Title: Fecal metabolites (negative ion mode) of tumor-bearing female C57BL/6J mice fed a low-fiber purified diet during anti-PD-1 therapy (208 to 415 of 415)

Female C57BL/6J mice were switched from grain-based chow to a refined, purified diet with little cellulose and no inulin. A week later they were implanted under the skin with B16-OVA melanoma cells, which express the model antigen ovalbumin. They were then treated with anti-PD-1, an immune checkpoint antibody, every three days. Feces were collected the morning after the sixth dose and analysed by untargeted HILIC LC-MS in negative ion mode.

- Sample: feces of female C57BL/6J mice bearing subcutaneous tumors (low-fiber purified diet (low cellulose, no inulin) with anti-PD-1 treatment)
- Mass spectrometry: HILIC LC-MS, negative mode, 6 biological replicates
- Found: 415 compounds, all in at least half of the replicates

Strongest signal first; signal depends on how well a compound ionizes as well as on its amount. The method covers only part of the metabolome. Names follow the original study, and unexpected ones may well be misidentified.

- N-Acetylalanine
- 3-Isopropylmalic acid
- 1-Aminocyclopropane-1-carboxylic acid
- DOPA
- Podecdysone B
- Corey PG-lactone diol
- Pyridoxamine
- Hematoporphyrin | found in 5 of 6
- FA 25:2
- Cystathionine ketimine
- N-Acetyltyrosine
- Phenylethanolamine
- Maesol
- Urocanic acid
- DG 34:1
- Catechol
- PG 16:1_16:0
- Arg-Thr-Arg-Asn
- Aminohydroxyphenylalanine
- Retinol
- N-Acetylglutamine
- Hexanoylglycine
- 7-Ethoxycoumarin
- N-Acetylasparagine
- Hecogenin acetate
- Hexosal
- Fasciculol C
- Dehydroretinal
- Homocysteic acid
- Serine
- Tyrosine
- p-Acetaminobenzaldehyde
- Indole-3-pyruvic acid
- Isoliquiritigenin
- Dopamine
- Pipecolic acid
- Pantetheine
- Asparagine
- N-Acetylfucosamine
- 4-Methyleneglutamic acid
- Indole-3-acetamide
- Athyriol
- Corticosterone
- CAR 3:1
- Muramicitol
- 2-Phenylethanol glucuronide
- Vanilloylglycine
- Heptanoylglycine
- Isoalantolactone
- Gibberellin A14
- Isovalerylglycine
- Malic acid
- 3-Methylhistidine
- Dihydrouridine
- N-Acetylglucosamine
- LPE 22:4
- O-Phospho-4-hydroxy-L-threonine
- Leu-Val
- 2-O-Ethyl ascorbic acid
- Cortisol 21-acetate
- 4-Acetamidobutyric acid
- Capryloylglycine
- Achalensolide
- Glyoxylic acid
- 2-Hydroxymexiletine
- Pregnenolone acetate
- 2-Hydroxyglutaric acid
- Melibiouronic acid
- PG 18:2_18:2
- Curlone
- Asparaginyl-hydroxyproline
- Adynerin | found in 5 of 6
- Glucosyl 10,11-dihydroxy-2,6-farnesadienoate
- Indoleacetic acid
- Leucyl-Tyrosine
- 2-Oxoglutaramic acid
- Suberylglycine
- Fructosyl-glycine
- Val-Gly
- N-Carboxyethyl-gamma-aminobutyric acid
- Methyl beta-glucuronide
- Phorbol | found in 5 of 6
- N-Methylanthranilic acid
- Phenyl glucuronide
- PE 18:0/18:2
- trans-Cinnamic acid
- 6-Aminopenicillanic acid | found in 5 of 6
- Xanthine
- Cysteic acid
- Bicine
- Galacturonic acid
- Isovaleric acid
- 2-Dehydrogluconic acid
- Palythinol
- Biotin
- Glycyl-Phenylalanine
- Ribothymidine
- gamma-Glutamylleucine
- Propionylglycine
- PG 18:2_22:6
- Aminoadipic acid
- Aspartyltaurine
- N-Acetyltryptophan
- gamma-Glutamylglycine
- 5-Aminolevulinic acid
- N-Nitroso-3-hydroxypyrrolidine
- 5-Ketogluconic acid | found in 5 of 6
- Quinaldic acid | found in 5 of 6
- Phosphoserine
- Leu-Ser
- Fumarylacetoacetic acid
- Muramic acid
- Aspartylhydroxyproline
- Inositol cyclic phosphate
- N-Acetylcitrulline
- 3-Hydroxycoumarin
- Glutaconic acid
- Fumaric acid
- UDP-N-acetylglucosamine
- Ala-Thr-Gln
- De-O-methylsterigmatocystin
- Enilconazole
- Quinolinic acid
- O-Succinylhomoserine
- 2-Pyridylacetic acid
- PE 16:1_16:1 | found in 4 of 6
- O-Succinyl-homoserine
- Ser-Thr-Glu
- Dihydroroseoside | found in 5 of 6
- Chondroitin
- Leu-Ala
- 5-Methoxytryptophan
- Ribitol
- Leucyl-Alanine
- PG 18:1_22:6
- Guanine
- 2-Dehydro-3-deoxy-xylonic acid or 2-Dehydroxylonic acid
- Glu-Val
- Hydroxyhippuric acid
- PE 16:1/16:0 | found in 4 of 6
- Esculentic acid | found in 5 of 6
- Indican
- S-Sulfocysteine
- Gynocardin
- Podophyllotoxone
- Pterin
- Leu-Arg
- Neuraminic acid
- Fructoselysine
- Pro-Glu
- Pro-Tyr
- LPI 16:0 | found in 4 of 6
- Thr-Ser
- 2-Hydroxypyridine
- Glycerophosphoethanolamine
- CAR 20:0 | found in 3 of 6
- UDP-glucose
- Lys-Asp
- epsilon-(gamma-Glutamyl)lysine
- Hydroxymethylphosphonic acid
- Plumbagin
- N-Lactoylleucine
- Macrocarpal C | found in 4 of 6
- Nelarabine
- N6-Galacturonyl-lysine
- Xanthosine
- Apigenin 7-sulfate
- N-Formylaspartic acid
- Castanospermine
- Glu-Phe
- Glucosamine
- Trehalose 6-phosphate
- Sepiapterin
- Azadirone | found in 4 of 6
- 4-Methyleneglutamine
- Galactonic acid
- Hydroxyprolyl-Valine
- Lys-Val
- Imidazoleacetic acid ribotide
- Gly-His
- Dihydrothymine
- 3-Hydroxymelatonin
- cAMP
- Ascorbic acid 2-sulfate
- Val-Ser
- PI 20:4_18:0 | found in 3 of 6
- Propionylcarnitine
- CAR 6:0;OH
- Dimethylformamide
- N-Acetylglucosamine 6-phosphate
- gamma-Glutamyltyrosine
- 3-Nitrotyrosine
- 3-Ureidopropionic acid
- Pro-Asn | found in 5 of 6
- Synephrine
- Glycerophosphoinositol
- Asp-Gly
- Ganoderic acid | found in 3 of 6
- Nicotinamide riboside
- FMN
- 5-Hydroxytryptophan
- Methyl pantothenate
- Ophthalmic acid
- N-Gluconyl ethanolamine
- Glutamylaspartic acid
- CAR 4:0;OH
- UDP-glucosamine
- N-Carbamoylaspartic acid | found in 5 of 6